## Macaca fascicularis SNX5, Sorting nexin

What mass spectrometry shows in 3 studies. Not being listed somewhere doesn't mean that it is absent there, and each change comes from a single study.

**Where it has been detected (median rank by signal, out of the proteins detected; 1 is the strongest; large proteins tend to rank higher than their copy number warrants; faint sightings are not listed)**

  liver | no. 1400 of 4300 (1 study)
  cerebral cortex | no. 1500 of 5300 (1 study)
  spinal cord | no. 1500 of 5200 (1 study)

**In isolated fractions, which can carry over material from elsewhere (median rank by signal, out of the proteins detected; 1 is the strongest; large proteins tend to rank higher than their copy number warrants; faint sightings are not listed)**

  cerebral cortex, synaptosomes | no. 2200 of 7900 (1 study)